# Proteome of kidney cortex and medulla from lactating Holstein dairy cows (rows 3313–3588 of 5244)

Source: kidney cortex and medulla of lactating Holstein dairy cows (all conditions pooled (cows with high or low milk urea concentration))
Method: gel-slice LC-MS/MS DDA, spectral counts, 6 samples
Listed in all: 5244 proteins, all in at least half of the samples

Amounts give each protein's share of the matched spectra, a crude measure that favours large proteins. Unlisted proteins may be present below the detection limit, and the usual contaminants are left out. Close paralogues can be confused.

Rank	Gene name	Protein	Amount (ppm)
3313	ANG1	Angiogenin-1	34
3314	BOLA1	BolA-like protein 1	33
3315	DHRS3	Short-chain dehydrogenase/reductase 3	33
3316	NUP98	Nuclear pore complex protein Nup98-Nup96	33
3317	NDUFB2	NADH dehydrogenase [ubiquinone] 1 beta subcomplex subunit 2, mitochondrial	33
3318	POLR2C	DNA-directed RNA polymerase II subunit RPB3	33
3319	A5PJH4	C7H19ORF52 protein	33
3320	GET4	Golgi to ER traffic protein 4 homolog	33
3321	SLC6A8	Sodium- and chloride-dependent creatine transporter 1	33
3322	MARK2	Serine/threonine-protein kinase MARK2	33
3323	BGN	Biglycan	33
3324	AAK1	AP2-associated protein kinase 1	33
3325	LOC515358	PUA domain-containing protein	33
3326	ENDOG	Endonuclease G, mitochondrial	33
3327	PSMB8	Proteasome subunit beta type-8	33
3328	PTGES	Prostaglandin E synthase	33
3329	CC2D1B	Coiled-coil and C2 domain-containing protein 1B	33
3330	PYGM	Glycogen phosphorylase, muscle form	33
3331	SNX15	Sorting nexin-15	33
3332	HIP1	Huntingtin-interacting protein 1	33
3333	PLEKHA6	Pleckstrin homology domain containing A6	33
3334	DCTN5	Dynactin subunit 5	33
3335	PDE12	2',5'-phosphodiesterase 12	33
3336	GOLT1B	Vesicle transport protein GOT1B	33
3337	LSM12	Protein LSM12	33
3338	DCTN6	Dynactin subunit 6	33
3339	MRPS18A	Large ribosomal subunit protein mL66	33
3340	ELMOD2	ELMO domain-containing protein 2	33
3341	SAP18	Histone deacetylase complex subunit SAP18	33
3342	SMIM12	Small integral membrane protein 12	33
3343	LOC509283	E3 ubiquitin-protein ligase RNF213	33
3344	FCGRT	IgG receptor FcRn large subunit p51	33
3345	NUDCD2	NudC domain-containing protein 2	33
3346	SMAD2	Mothers against decapentaplegic homolog 2	33
3347	SORT1	Sortilin	33
3348	TNPO2	Transportin 2	33
3349	A1CF	APOBEC1 complementation factor	33
3350	LIMCH1	LIM and calponin homology domains 1	33
3351	RASA1	Ras GTPase-activating protein 1	33
3352	CARM1	Histone-arginine methyltransferase CARM1	33
3353	ARIH1	E3 ubiquitin-protein ligase ARIH1	33
3354	SNRPE	Small nuclear ribonucleoprotein E	33
3355	HCFC1	Host cell factor 1	33
3356	NUP58	Nucleoporin 58	33
3357	MAPRE2	Microtubule-associated protein RP/EB family member 2	33
3358	FNBP1L	Formin-binding protein 1-like	32
3359	TMBIM1	PP1201 protein	32
3360	PRKAA1	5'-AMP-activated protein kinase catalytic subunit alpha-1	32
3361	PRKAB1	5'-AMP-activated protein kinase subunit beta-1	32
3362	TYW5	tRNA wybutosine-synthesizing protein 5	32
3363	STX5	Syntaxin-5	32
3364	RPLP1	Large ribosomal subunit protein P1	32
3365	NENF	Neudesin	32
3366	VASN	Vasorin	32
3367	PDSS2	Decaprenyl diphosphate synthase subunit 2	32
3368	ascc3	Activating signal cointegrator 1 complex subunit 3	32
3369	BAG5	BAG family molecular chaperone regulator 5	32
3370	USP8	Ubiquitin carboxyl-terminal hydrolase 8	32
3371	HECTD1	E3 ubiquitin-protein ligase	32
3372	A4IFA8	UPF0696 protein C11orf68 homolog	32
3373	SF1	Splicing factor 1	32
3374	ZZEF1	Zinc finger ZZ-type and EF-hand domain containing 1	32
3375	GMFG	Glia maturation factor gamma	32
3376	DNAJA4	DnaJ heat shock protein family (Hsp40) member A4	32
3377	YIPF5	Protein YIPF5	32
3378	SDHAF2	Succinate dehydrogenase assembly factor 2, mitochondrial	32
3379	MRPS31	Small ribosomal subunit protein mS31	32
3380	CLPX	ATP-dependent clpX-like chaperone, mitochondrial	32
3381	SNAPIN	Biogenesis of lysosome-related organelles complex 1 subunit 7	32
3382	C2CD5	C2 calcium dependent domain containing 5	32
3383	DOCK6	Dedicator of cytokinesis 6	32
3384	RILPL1	RILP-like protein 1	32
3385	PPM1H	Protein phosphatase, Mg2+/Mn2+ dependent 1H	32
3386	RINT1	RAD50-interacting protein 1	32
3387	HEATR5A	HEAT repeat-containing protein 5A	32
3388	ELMO3	Engulfment and cell motility protein 3	32
3389	TM9SF2	Transmembrane 9 superfamily member	32
3390	CDKN2C	Cyclin-dependent kinase 4 inhibitor C	32
3391	NFU1	NFU1 iron-sulfur cluster scaffold homolog, mitochondrial	32
3392	ABHD4	(Lyso)-N-acylphosphatidylethanolamine lipase	32
3393	TTC1	Tetratricopeptide repeat protein 1	32
3394	RUFY3	RUN and FYVE domain containing 3	31
3395	IRAK4	Interleukin-1 receptor-associated kinase 4	31
3396	REPIN1	DNA-binding protein REPIN1	31
3397	SPTLC2	serine C-palmitoyltransferase	31
3398	UNC119B	Unc-119 lipid binding chaperone B	31
3399	CDC5L	Cell division cycle 5-like protein	31
3400	HK3	Hexokinase-3	31
3401	PPP4C	Serine/threonine-protein phosphatase 4 catalytic subunit	31
3402	GATD1	Glutamine amidotransferase-like class 1 domain-containing protein 1	31
3403	MANSC4	MANSC domain containing 4	31
3404	FAM185A	Family with sequence similarity 185 member A	31
3405	CSNK1A1	Casein kinase I isoform alpha	31
3406	OLFML1	Olfactomedin like 1	31
3407	NDUFAF1	Complex I intermediate-associated protein 30, mitochondrial	31
3408	CAVIN3	Caveolae-associated protein 3	31
3409	LIN7B	Protein lin-7 homolog B	31
3410	DHPS	Deoxyhypusine synthase	31
3411	THEM6	Protein THEM6	31
3412	OLFML3	Olfactomedin-like protein 3	31
3413	SEC14L1	SEC14-like protein 1	31
3414	HOMER1	Homer protein homolog 1	31
3415	CEACAM8	CEACAM8 protein	31
3416	SELENOH	Selenoprotein H	31
3417	STK38L	non-specific serine/threonine protein kinase	31
3418	TPCN2	Two pore channel protein 2	31
3419	PPP2R5C	Serine/threonine-protein phosphatase 2A 56 kDa regulatory subunit	31
3420	LSM5	U6 snRNA-associated Sm-like protein LSm5	31
3421	PPP4R3A	SMEK homolog 1	31
3422	ISCA2	Iron-sulfur cluster assembly 2 homolog, mitochondrial	31
3423	LOC530929	Cytochrome P450 2J2	31
3424	DTYMK	dTMP kinase	31
3425	FNDC3A	Fibronectin type-III domain-containing protein 3A	31
3426	FUS	RNA-binding protein FUS	31
3427	GRWD1	Glutamate-rich WD repeat-containing protein 1	31
3428	A0A6B9SF33	Ig lamda chain variable region	31
3429	RELA	RELA proto-onco, NF-kB subunit	31
3430	PTH1R	Parathyroid hormone/parathyroid hormone-related peptide receptor	31
3431	UBL3	Ubiquitin-like protein 3	31
3432	MRPS21	Small ribosomal subunit protein bS21m	31
3433	NUP188	Nucleoporin NUP188	31
3434	KRT42	IF rod domain-containing protein	31
3435	RAB22A	RAB22A protein	30
3436	TPRKB	EKC/KEOPS complex subunit TPRKB	30
3437	VMP1	Vacuole membrane protein 1	30
3438	KDSR	3-ketodihydrosphingosine reductase	30
3439	ARHGEF2	Rho guanine nucleotide exchange factor 2	30
3440	GNPAT	Dihydroxyacetone phosphate acyltransferase	30
3441	CNNM3	Metal transporter	30
3442	TBK1	Serine/threonine-protein kinase TBK1	30
3443	MAPK13	Mitogen-activated protein kinase 13	30
3444	IGFBP2	Insulin-like growth factor-binding protein 2	30
3445	F10	Coagulation factor X	30
3446	TRAPPC13	Trafficking protein particle complex subunit 13	30
3447	CALCOCO1	Calcium-binding and coiled-coil domain-containing protein 1	30
3448	SGPL1	sphinganine-1-phosphate aldolase	30
3449	ADAM17	Disintegrin and metalloproteinase domain-containing protein 17	30
3450	AAMP	Angio-associated migratory cell protein	30
3451	THNSL2	Threonine synthase-like 2	30
3452	CMTM7	CKLF like MARVEL transmembrane domain containing 7	30
3453	RREB1	Ras-responsive element-binding protein 1	30
3454	RARS2	Probable arginine--tRNA ligase, mitochondrial	30
3455	MAPRE3	Microtubule-associated protein RP/EB family member 3	30
3456	FKBP7	peptidylprolyl isomerase	30
3457	TUBGCP2	Gamma-tubulin complex component	30
3458	PEX26	Peroxisomal biosis factor 26	30
3459	PPCDC	Phosphopantothenoylcysteine decarboxylase	30
3460	NELFB	Negative elongation factor complex member B	30
3461	QSOX1	Sulfhydryl oxidase	30
3462	KIF1B	plus-end-directed kinesin ATPase	30
3463	MOB2	MOB kinase activator 2	30
3464	QKI	KH domain-containing RNA-binding protein QKI	30
3465	pofut2	GDP-fucose protein O-fucosyltransferase 2	30
3466	COA6	Cytochrome c oxidase assembly factor 6 homolog	30
3467	ZNRF2	E3 ubiquitin-protein ligase ZNRF2	30
3468	RIMOC1	RAB7A interacting MON1-CCZ1 complex subunit 1	30
3469	ABHD6	Monoacylglycerol lipase ABHD6	30
3470	RAB43	RAB43, member RAS onco family	29
3471	NCBP2	Nuclear cap-binding protein subunit 2	29
3472	H1-0	Histone H1.0	29
3473	DDX39A	Spliceosome RNA helicase DDX39B	29
3474	NDUFAF3	NADH dehydrogenase [ubiquinone] 1 alpha subcomplex assembly factor 3	29
3475	CASP7	Caspase-3	29
3476	TIMM8A	Mitochondrial import inner membrane translocase subunit Tim8 A	29
3477	TMED1	Transmembrane emp24 domain-containing protein 1	29
3478	FXN	Frataxin, mitochondrial	29
3479	MTA2	Metastasis associated 1 family member 2	29
3480	UEVLD	UEV and lactate/malate dehyrogenase domains	29
3481	MAP2K3	mitogen-activated protein kinase kinase	29
3482	CHMP1A	Charged multivesicular body protein 1A	29
3483	ZFR	Zinc finger RNA-binding protein	29
3484	CHCHD6	MICOS complex subunit MIC25	29
3485	PAM16	Mitochondria-associated granulocyte macrophage CSF-signaling molecule	29
3486	DRAP1	Dr1-associated corepressor	29
3487	WASF2	Actin-binding protein WASF2	29
3488	ODR4	Protein odr-4 homolog	29
3489	LOC787904	SRCR domain-containing protein	29
3490	EDC4	Enhancer of mRNA-decapping protein 4	29
3491	SEC61B	SEC61 translocon subunit beta	29
3492	UBE2R2	E2 ubiquitin-conjugating enzyme	29
3493	C17H4orf33	Chromosome 17 C4orf33 homolog	29
3494	TMEM47	Transmembrane protein 47	29
3495	MGC137099	Hepatitis A virus cellular receptor 1	29
3496	MRPL20	Large ribosomal subunit protein bL20m	29
3497	VAMP5	Vesicle-associated membrane protein 5	29
3498	UBE2H	Ubiquitin-conjugating enzyme E2 H	29
3499	MRRF	Ribosome-recycling factor, mitochondrial	29
3500	CYP1A1	Cytochrome P450 1A	29
3501	DERL1	Derlin-1	29
3502	CNNM2	Metal transporter	29
3503	ANKMY2	Ankyrin repeat and MYND domain-containing protein 2	29
3504	DNAJC12	DnaJ homolog subfamily C member 12	29
3505	HNMT	Histamine N-methyltransferase	29
3506	CD74	Ia antigen-associated invariant chain	28
3507	A0A6B9SF49	Ig lamda chain variable region	28
3508	SPON1	Spondin-1	28
3509	MOSPD2	Motile sperm domain containing 2	28
3510	EXOSC6	Exosome complex component MTR3	28
3511	GSK3B	Glycogen synthase kinase-3 beta	28
3512	A8E4L3	UPF0598 protein C8orf82 homolog	28
3513	IPO8	Importin 8	28
3514	DDX46	Probable ATP-dependent RNA helicase DDX46	28
3515	NHERF4	Na(+)/H(+) exchange regulatory cofactor NHE-RF4	28
3516	ITGA7	Integrin alpha-7	28
3517	MTMR1	phosphatidylinositol-3,5-bisphosphate 3-phosphatase	28
3518	ALG2	Alpha-1,3/1,6-mannosyltransferase ALG2	28
3519	UPRT	Uracil phosphoribosyltransferase homolog	28
3520	SENP8	Sentrin-specific protease 8	28
3521	MICOS10	MICOS complex subunit MIC10	28
3522	CTNNBL1	Beta-catenin-like protein 1	28
3523	DYNLL1	Dynein light chain 1, cytoplasmic	28
3524	TGFBRAP1	Transforming growth factor-beta receptor-associated protein 1	28
3525	SERPINB9	Serpin family B member 9	28
3526	MPV17	Mitochondrial inner membrane protein Mpv17	28
3527	MTRES1	Mitochondrial transcription rescue factor 1	28
3528	COPG2	Coatomer subunit gamma-2	28
3529	FIBP	FGF1 intracellular binding protein	28
3530	RAP2B	Ras-related protein Rap-2	28
3531	JPT2	Jupiter microtubule associated homolog 2	28
3532	VSNL1	Visinin-like protein 1	28
3533	SH3YL1	SH3 domain-containing YSC84-like protein 1	28
3534	NDUFV3	NADH dehydrogenase [ubiquinone] flavoprotein 3, mitochondrial	28
3535	PTK7	Inactive tyrosine-protein kinase 7	28
3536	NCBP2AS2	NCBP2 antisense 2 (head to head)	28
3537	AGFG1	Arf-GAP domain and FG repeat-containing protein 1	28
3538	ENO3	Beta-enolase	28
3539	ENPP4	Bis(5'-adenosyl)-triphosphatase ENPP4	28
3540	ALG1	Chitobiosyldiphosphodolichol beta-mannosyltransferase	28
3541	YES1	Tyrosine-protein kinase	28
3542	GSK3A	[tau protein] kinase	28
3543	GCHFR	GTP cyclohydrolase 1 feedback regulatory protein	28
3544	COQ10B	Coenzyme Q-binding protein COQ10 homolog B, mitochondrial	27
3545	MIF4GD	MIF4G domain-containing protein	27
3546	BCAT2	Branched-chain-amino-acid aminotransferase, mitochondrial	27
3547	FRMD8	FERM domain-containing protein 8	27
3548	CPLX1	Complexin-1	27
3549	NRP1	Neuropilin	27
3550	MFSD10	Major facilitator superfamily domain-containing protein 10	27
3551	DCAF8	DDB1 and CUL4 associated factor 8	27
3552	TK2	Thymidine kinase 2, mitochondrial	27
3553	FBXO21	F-box protein 21	27
3554	COQ3	Ubiquinone biosynthesis O-methyltransferase, mitochondrial	27
3555	BCAS2	Pre-mRNA-splicing factor SPF27	27
3556	VSIG1	V-set and immunoglobulin domain-containing protein 1	27
3557	IGF1R	Insulin-like growth factor 1 receptor	27
3558	MVD	Diphosphomevalonate decarboxylase	27
3559	WFS1	Wolframin	27
3560	SH3TC2	SH3 domain and tetratricopeptide repeats 2	27
3561	ADGRL2	Adhesion G protein-coupled receptor L2	27
3562	GNB4	G protein subunit beta 4	27
3563	PHKA1	Phosphorylase b kinase regulatory subunit	27
3564	CYSTM1	Cysteine-rich and transmembrane domain-containing protein 1	27
3565	NF1	Neurofibromin	27
3566	UPF2	Regulator of nonsense transcripts 2	27
3567	ADPGK	ADP-dependent glucokinase	27
3568	MCART1	MCART1 protein	27
3569	TXNDC15	4a-hydroxytetrahydrobiopterin dehydratase	27
3570	DIP2A	Disco interacting A	27
3571	PLLP	Plasmolipin	27
3572	COQ10A	Coenzyme Q10A	27
3573	RBM25	RNA-binding protein 25	27
3574	RBM45	RNA-binding protein 45	27
3575	ARMC8	Armadillo repeat-containing protein 8	27
3576	DNAJB4	DnaJ homolog subfamily B member 4	26
3577	PHKG2	Phosphorylase b kinase gamma catalytic chain, liver/testis isoform	26
3578	AVL9	AVL9 cell migration associated	26
3579	MRPL55	Large ribosomal subunit protein mL55	26
3580	PDE8A	Phosphodiesterase	26
3581	HERC1	HECT-type E3 ubiquitin transferase	26
3582	LSM3	U6 snRNA-associated Sm-like protein LSm3	26
3583	SELENOP	Selenoprotein P	26
3584	INPP5A	inositol-polyphosphate 5-phosphatase	26
3585	MIOS	GATOR2 complex protein MIOS	26
3586	RNF170	E3 ubiquitin-protein ligase RNF170	26
3587	ATP2B3	Calcium-transporting ATPase	26
3588	SLC1A3	Excitatory amino acid transporter 1	26